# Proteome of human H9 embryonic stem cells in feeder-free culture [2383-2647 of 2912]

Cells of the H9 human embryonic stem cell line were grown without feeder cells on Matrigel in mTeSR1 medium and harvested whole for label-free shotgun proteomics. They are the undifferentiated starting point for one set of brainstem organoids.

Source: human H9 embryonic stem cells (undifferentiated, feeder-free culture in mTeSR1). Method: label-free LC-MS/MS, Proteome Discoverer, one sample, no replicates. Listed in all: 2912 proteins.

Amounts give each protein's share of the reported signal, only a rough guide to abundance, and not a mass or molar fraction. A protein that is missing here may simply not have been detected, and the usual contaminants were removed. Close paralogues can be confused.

| gene name | description | share (ppm) |
| --- | --- | --- |
| DAP3 | Small ribosomal subunit protein mS29 | 5.9 |
| C6orf132 | Uncharacterized protein C6orf132 | 5.9 |
| MRE11 | Double-strand break repair protein MRE11 | 5.9 |
| ANXA7 | Annexin A7 | 5.8 |
| EIF2B4 | Translation initiation factor eIF2B subunit delta | 5.8 |
| LNPK | Endoplasmic reticulum junction formation protein lunapark | 5.8 |
| MRPL28 | Large ribosomal subunit protein bL28m | 5.8 |
| EXOC8 | Exocyst complex component 8 | 5.8 |
| S100A11 | Protein S100-A11 | 5.8 |
| STRIP1 | Striatin-interacting protein 1 | 5.8 |
| ACY1 | Aminoacylase-1 | 5.7 |
| ARFGAP2 | ADP-ribosylation factor GTPase-activating protein 2 | 5.7 |
| STX3 | Syntaxin-3 | 5.7 |
| PITPNB | Phosphatidylinositol transfer protein beta isoform | 5.7 |
| ANKRD17 | Ankyrin repeat domain-containing protein 17 | 5.7 |
| REXO2 | Oligoribonuclease, mitochondrial | 5.7 |
| PSMD5 | 26S proteasome non-ATPase regulatory subunit 5 | 5.7 |
| PLTP | Phospholipid transfer protein | 5.7 |
| PCP4 | Calmodulin regulator protein PCP4 | 5.7 |
| TBC1D5 | TBC1 domain family member 5 | 5.7 |
| CREB1 | Cyclic AMP-responsive element-binding protein 1 | 5.6 |
| RNPEP | Aminopeptidase B | 5.6 |
| CDK2 | Cyclin-dependent kinase 2 | 5.6 |
| EDIL3 | EGF-like repeat and discoidin I-like domain-containing protein 3 | 5.6 |
| MPG | DNA-3-methyladenine glycosylase | 5.6 |
| AGO1 | Protein argonaute-1 | 5.6 |
| NANS | N-acetylneuraminate-9-phosphate synthase | 5.6 |
| STAT1 | Signal transducer and activator of transcription 1-alpha/beta | 5.6 |
| GEMIN5 | Gem-associated protein 5 | 5.6 |
| ZCCHC3 | Zinc finger CCHC domain-containing protein 3 | 5.6 |
| PSME1 | Proteasome activator complex subunit 1 | 5.6 |
| HAX1 | HCLS1-associated protein X-1 | 5.5 |
| ATF7IP | Activating transcription factor 7-interacting protein 1 | 5.5 |
| KHDRBS3 | KH domain-containing, RNA-binding, signal transduction-associated protein 3 | 5.5 |
| ARL2 | ADP-ribosylation factor-like protein 2 | 5.5 |
| SUCLG2 | Succinate--CoA ligase [GDP-forming] subunit beta, mitochondrial | 5.5 |
| SPC24 | Kinetochore protein Spc24 | 5.5 |
| TKFC | Triokinase/FMN cyclase | 5.4 |
| MRPL1 | Large ribosomal subunit protein uL1m | 5.4 |
| GUK1 | Guanylate kinase | 5.4 |
| TLE3 | Transducin-like enhancer protein 3 | 5.4 |
| CROCC | Rootletin | 5.4 |
| UBE2O | (E3-independent) E2 ubiquitin-conjugating enzyme | 5.4 |
| TMA7 | Translation machinery-associated protein 7 | 5.4 |
| UBR5 | E3 ubiquitin-protein ligase UBR5 | 5.4 |
| SGSH | N-sulphoglucosamine sulphohydrolase | 5.4 |
| ARHGAP1 | Rho GTPase-activating protein 1 | 5.3 |
| UNC45A | Protein unc-45 homolog A | 5.3 |
| TFG | Protein TFG | 5.3 |
| RPA2 | Replication protein A 32 kDa subunit | 5.3 |
| ELOVL1 | Very long chain fatty acid elongase 1 | 5.3 |
| CMPK1 | UMP-CMP kinase | 5.3 |
| DUSP11 | RNA/RNP complex-1-interacting phosphatase | 5.3 |
| PDPR | Pyruvate dehydrogenase phosphatase regulatory subunit, mitochondrial | 5.3 |
| CUL1 | Cullin-1 | 5.3 |
| AKAP1 | A-kinase anchor protein 1, mitochondrial | 5.2 |
| FGFR1 | Fibroblast growth factor receptor 1 | 5.2 |
| POGLUT3 | Protein O-glucosyltransferase 3 | 5.2 |
| SEPTIN6 | Septin-6 | 5.2 |
| SEC23IP | SEC23-interacting protein | 5.2 |
| PACSIN3 | Protein kinase C and casein kinase substrate in neurons protein 3 | 5.2 |
| MAD1L1 | Mitotic spindle assembly checkpoint protein MAD1 | 5.2 |
| SEMA6A | Semaphorin-6A | 5.2 |
| PLXNA1 | Plexin-A1 | 5.1 |
| STAT3 | Signal transducer and activator of transcription 3 | 5.1 |
| MCTS1 | Malignant T-cell-amplified sequence 1 | 5.1 |
| AP3D1 | AP-3 complex subunit delta-1 | 5.1 |
| MLH1 | DNA mismatch repair protein Mlh1 | 5.1 |
| KCTD12 | BTB/POZ domain-containing protein KCTD12 | 5 |
| DHPS | Deoxyhypusine synthase | 5 |
| COPS3 | COP9 signalosome complex subunit 3 | 5 |
| PIGS | GPI-anchor transamidase component PIGS | 5 |
| ATOX1 | Copper transport protein ATOX1 | 5 |
| SLC38A10 | Solute carrier family 38 member 10 | 5 |
| MFAP2 | Microfibrillar-associated protein 2 | 5 |
| TES | Testin | 5 |
| PALS1 | Protein PALS1 | 5 |
| ANAPC1 | Anaphase-promoting complex subunit 1 | 5 |
| SH3GLB1 | Endophilin-B1 | 5 |
| PAK1 | Serine/threonine-protein kinase PAK 1 | 4.9 |
| SEMA4C | Semaphorin-4C | 4.9 |
| KIF21A | Kinesin-like protein KIF21A | 4.9 |
| ZNF185 | Zinc finger protein 185 | 4.9 |
| PTPRZ1 | Receptor-type tyrosine-protein phosphatase zeta | 4.8 |
| DHX16 | Pre-mRNA-splicing factor ATP-dependent RNA helicase DHX16 | 4.8 |
| ISCA2 | Iron-sulfur cluster assembly 2 homolog, mitochondrial | 4.8 |
| CADM1 | Cell adhesion molecule 1 | 4.8 |
| UFC1 | Ubiquitin-fold modifier-conjugating enzyme 1 | 4.8 |
| SLC35A4 | SLC35A4 upstream open reading frame protein | 4.8 |
| PAIP1 | Polyadenylate-binding protein-interacting protein 1 | 4.8 |
| XPNPEP3 | Xaa-Pro aminopeptidase 3 | 4.8 |
| GGCT | Gamma-glutamylcyclotransferase | 4.7 |
| SPART | Spartin | 4.7 |
| EXOC7 | Exocyst complex component 7 | 4.7 |
| H2BC20P | Putative histone H2B type 2-C | 4.7 |
| NPC1 | NPC intracellular cholesterol transporter 1 | 4.7 |
| TOM1 | Target of Myb1 membrane trafficking protein | 4.7 |
| AASDHPPT | L-aminoadipate-semialdehyde dehydrogenase-phosphopantetheinyl transferase | 4.7 |
| PPP4R2 | Serine/threonine-protein phosphatase 4 regulatory subunit 2 | 4.7 |
| SLC30A9 | Proton-coupled zinc antiporter SLC30A9, mitochondrial | 4.7 |
| CDC20 | Cell division cycle protein 20 homolog | 4.7 |
| MRPL44 | Large ribosomal subunit protein mL44 | 4.6 |
| POLR1F | DNA-directed RNA polymerase I subunit RPA43 | 4.6 |
| CYRIB | CYFIP-related Rac1 interactor B | 4.6 |
| TYMS | Thymidylate synthase | 4.5 |
| ADPRS | ADP-ribosylhydrolase ARH3 | 4.5 |
| TIMM10B | Mitochondrial import inner membrane translocase subunit Tim10 B | 4.5 |
| XPO7 | Exportin-7 | 4.5 |
| KIFC1 | Kinesin-like protein KIFC1 | 4.5 |
| MED17 | Mediator of RNA polymerase II transcription subunit 17 | 4.4 |
| CDC42BPB | Serine/threonine-protein kinase MRCK beta | 4.4 |
| CLPP | ATP-dependent Clp protease proteolytic subunit, mitochondrial | 4.4 |
| RAB35 | Ras-related protein Rab-35 | 4.4 |
| MIPEP | Mitochondrial intermediate peptidase | 4.4 |
| TSNAX | Translin-associated protein X | 4.4 |
| IPO9 | Importin-9 | 4.4 |
| RIC8A | Chaperone Ric-8A | 4.4 |
| ITGAV | Integrin alpha-V | 4.3 |
| HPRT1 | Hypoxanthine-guanine phosphoribosyltransferase | 4.3 |
| SPARC | SPARC | 4.3 |
| CORO7 | Coronin-7 | 4.3 |
| ITPA | Inosine triphosphate pyrophosphatase | 4.3 |
| MCAM | Cell surface glycoprotein MUC18 | 4.3 |
| MRPL9 | Large ribosomal subunit protein bL9m | 4.3 |
| RPAP3 | RNA polymerase II-associated protein 3 | 4.2 |
| DCPS | m7GpppX diphosphatase | 4.2 |
| FBN1 | Fibrillin-1 | 4.2 |
| PDLIM4 | PDZ and LIM domain protein 4 | 4.2 |
| MVD | Diphosphomevalonate decarboxylase | 4.2 |
| POLR2C | DNA-directed RNA polymerase II subunit RPB3 | 4.1 |
| PPID | Peptidyl-prolyl cis-trans isomerase D | 4.1 |
| EIPR1 | EARP and GARP complex-interacting protein 1 | 4.1 |
| GSK3B | Glycogen synthase kinase-3 beta | 4.1 |
| AARSD1 | Alanyl-tRNA editing protein Aarsd1 | 4.1 |
| ZPR1 | Zinc finger protein ZPR1 | 4.1 |
| CHRAC1 | Chromatin accessibility complex protein 1 | 4.1 |
| EXOSC5 | Exosome complex component RRP46 | 4.1 |
| CPXM1 | Probable carboxypeptidase X1 | 4.1 |
| SEPTIN3 | Neuronal-specific septin-3 | 4.1 |
| CTPS2 | CTP synthase 2 | 4.1 |
| MED18 | Mediator of RNA polymerase II transcription subunit 18 | 4 |
| AGL | Glycogen debranching enzyme | 4 |
| QRSL1 | Glutamyl-tRNA(Gln) amidotransferase subunit A, mitochondrial | 4 |
| ZFP36L1 | mRNA decay activator protein ZFP36L1 | 4 |
| YBX3 | Y-box-binding protein 3 | 4 |
| ARHGAP17 | Rho GTPase-activating protein 17 | 4 |
| SEC62 | Translocation protein SEC62 | 4 |
| ISY1 | Pre-mRNA-splicing factor ISY1 homolog | 3.9 |
| SEC16A | Protein transport protein Sec16A | 3.9 |
| PREP | Prolyl endopeptidase | 3.9 |
| GPC2 | Glypican-2 | 3.9 |
| TAMM41 | Phosphatidate cytidylyltransferase, mitochondrial | 3.9 |
| TRAPPC3 | Trafficking protein particle complex subunit 3 | 3.9 |
| THOP1 | Thimet oligopeptidase | 3.9 |
| IGFBPL1 | Insulin-like growth factor-binding protein-like 1 | 3.9 |
| CLASP1 | CLIP-associating protein 1 | 3.8 |
| NAXE | NAD(P)H-hydrate epimerase | 3.8 |
| RPL37 | Large ribosomal subunit protein eL37 | 3.8 |
| HSPBP1 | Hsp70-binding protein 1 | 3.8 |
| TERF2IP | Telomeric repeat-binding factor 2-interacting protein 1 | 3.8 |
| FXR2 | RNA-binding protein FXR2 | 3.8 |
| NCAPH | Condensin complex subunit 2 | 3.7 |
| TTYH3 | Protein tweety homolog 3 | 3.7 |
| SEPTIN10 | Septin-10 | 3.7 |
| FABP3 | Fatty acid-binding protein, heart | 3.7 |
| FKBP5 | Peptidyl-prolyl cis-trans isomerase FKBP5 | 3.7 |
| DNPH1 | 5-hydroxymethyl-dUMP N-hydrolase | 3.7 |
| NECAP2 | Adaptin ear-binding coat-associated protein 2 | 3.7 |
| CNOT9 | CCR4-NOT transcription complex subunit 9 | 3.7 |
| VANGL2 | Vang-like protein 2 | 3.7 |
| MAGED1 | Melanoma-associated antigen D1 | 3.7 |
| MMS19 | MMS19 nucleotide excision repair protein homolog | 3.7 |
| XPNPEP1 | Xaa-Pro aminopeptidase 1 | 3.7 |
| H1-1 | Histone H1.1 | 3.7 |
| STUB1 | E3 ubiquitin-protein ligase CHIP | 3.6 |
| ATXN2 | Ataxin-2 | 3.6 |
| CUL4B | Cullin-4B | 3.6 |
| UHRF1 | E3 ubiquitin-protein ligase UHRF1 | 3.6 |
| COX7A2L | Cytochrome c oxidase subunit 7A2-like, mitochondrial | 3.6 |
| WNK1 | Serine/threonine-protein kinase WNK1 | 3.6 |
| ATAT1 | Alpha-tubulin N-acetyltransferase 1 | 3.5 |
| NPLOC4 | Nuclear protein localization protein 4 homolog | 3.5 |
| WDFY1 | WD repeat and FYVE domain-containing protein 1 | 3.5 |
| NELFA | Negative elongation factor A | 3.5 |
| OSGEP | tRNA N6-adenosine threonylcarbamoyltransferase | 3.5 |
| RPE | Ribulose-phosphate 3-epimerase | 3.5 |
| RNASEH2C | Ribonuclease H2 subunit C | 3.5 |
| CDH2 | Cadherin-2 | 3.5 |
| ELAVL2 | ELAV-like protein 2 | 3.5 |
| MACROD1 | ADP-ribose glycohydrolase MACROD1 | 3.5 |
| CBX2 | Chromobox protein homolog 2 | 3.5 |
| TOLLIP | Toll-interacting protein | 3.4 |
| CUL5 | Cullin-5 | 3.4 |
| H6PD | GDH/6PGL endoplasmic bifunctional protein | 3.4 |
| CARS2 | Probable cysteine--tRNA ligase, mitochondrial | 3.4 |
| ABAT | 4-aminobutyrate aminotransferase, mitochondrial | 3.4 |
| GFUS | GDP-L-fucose synthase | 3.4 |
| MEPCE | 7SK snRNA methylphosphate capping enzyme | 3.4 |
| RABL6 | Rab-like protein 6 | 3.3 |
| ENO3 | Beta-enolase | 3.3 |
| UCK2 | Uridine-cytidine kinase 2 | 3.3 |
| COPS7B | COP9 signalosome complex subunit 7b | 3.3 |
| DCLK1 | Serine/threonine-protein kinase DCLK1 | 3.3 |
| RBM33 | RNA-binding protein 33 | 3.3 |
| APPL2 | DCC-interacting protein 13-beta | 3.3 |
| HDHD2 | Haloacid dehalogenase-like hydrolase domain-containing protein 2 | 3.3 |
| PDLIM3 | PDZ and LIM domain protein 3 | 3.2 |
| OBSCN | Obscurin | 3.2 |
| IQGAP2 | Ras GTPase-activating-like protein IQGAP2 | 3.2 |
| TLN2 | Talin-2 | 3.2 |
| ABCF3 | ATP-binding cassette sub-family F member 3 | 3.2 |
| SOD3 | Extracellular superoxide dismutase [Cu-Zn] | 3.2 |
| PCBD1 | Pterin-4-alpha-carbinolamine dehydratase | 3.2 |
| DNAJC9 | DnaJ homolog subfamily C member 9 | 3.2 |
| COL1A2 | Collagen alpha-2(I) chain | 3.2 |
| FSD1 | Fibronectin type III and SPRY domain-containing protein 1 | 3.2 |
| HAUS6 | HAUS augmin-like complex subunit 6 | 3.1 |
| GINS2 | DNA replication complex GINS protein PSF2 | 3.1 |
| EXOC2 | Exocyst complex component 2 | 3.1 |
| OCIAD2 | OCIA domain-containing protein 2 | 3.1 |
| IFT27 | Intraflagellar transport protein 27 homolog | 3.1 |
| TWF1 | Twinfilin-1 | 3.1 |
| SNX4 | Sorting nexin-4 | 3.1 |
| ANKFY1 | Rabankyrin-5 | 3.1 |
| ILKAP | Integrin-linked kinase-associated serine/threonine phosphatase 2C | 3.1 |
| LPP | Lipoma-preferred partner | 3.1 |
| SLC25A12 | Electrogenic aspartate/glutamate antiporter SLC25A12, mitochondrial | 3 |
| FN3K | Fructosamine-3-kinase | 3 |
| DYNC1I2 | Cytoplasmic dynein 1 intermediate chain 2 | 3 |
| BCKDHB | 2-oxoisovalerate dehydrogenase subunit beta, mitochondrial | 3 |
| EHD1 | EH domain-containing protein 1 | 3 |
| DCTPP1 | dCTP pyrophosphatase 1 | 3 |
| NUSAP1 | Nucleolar and spindle-associated protein 1 | 3 |
| PSMF1 | Proteasome inhibitor PI31 subunit | 3 |
| TRNT1 | CCA tRNA nucleotidyltransferase 1, mitochondrial | 2.9 |
| INPPL1 | Phosphatidylinositol 3,4,5-trisphosphate 5-phosphatase 2 | 2.9 |
| GNPDA1 | Glucosamine-6-phosphate deaminase 1 | 2.9 |
| GNAO1 | Guanine nucleotide-binding protein G(o) subunit alpha | 2.9 |
| TIGAR | Fructose-2,6-bisphosphatase TIGAR | 2.9 |
| KPNA4 | Importin subunit alpha-3 | 2.9 |
| SUN2 | SUN domain-containing protein 2 | 2.9 |
| MTFR1L | Mitochondrial fission regulator 1-like | 2.9 |
| TMEM245 | Transmembrane protein 245 | 2.9 |
| ABHD16A | Phosphatidylserine lipase ABHD16A | 2.8 |
| FBN2 | Fibrillin-2 | 2.8 |
| UBE2L6 | Ubiquitin/ISG15-conjugating enzyme E2 L6 | 2.8 |
| ACBD7 | Acyl-CoA-binding domain-containing protein 7 | 2.8 |
| PDXP | Chronophin | 2.8 |
| SNX18 | Sorting nexin-18 | 2.8 |
| SEC24A | Protein transport protein Sec24A | 2.8 |
| DOCK1 | Dedicator of cytokinesis protein 1 | 2.7 |
| GPHN | Gephyrin | 2.7 |
| NCAPD2 | Condensin complex subunit 1 | 2.7 |
| PSMD9 | 26S proteasome non-ATPase regulatory subunit 9 | 2.7 |
| MED15 | Mediator of RNA polymerase II transcription subunit 15 | 2.7 |
| DAPK1 | Death-associated protein kinase 1 | 2.7 |
| NLGN4X | Neuroligin-4, X-linked | 2.7 |
| EIF4G3 | Eukaryotic translation initiation factor 4 gamma 3 | 2.7 |
| IMPDH1 | Inosine-5'-monophosphate dehydrogenase 1 | 2.6 |
| ARMC6 | Armadillo repeat-containing protein 6 | 2.6 |
| MANBA | Beta-mannosidase | 2.6 |
| HGH1 | Protein HGH1 homolog | 2.6 |
| CIAO2B | Cytosolic iron-sulfur assembly component 2B | 2.6 |
| SUPT4H1 | Transcription elongation factor SPT4 | 2.6 |
| HMBS | Porphobilinogen deaminase | 2.6 |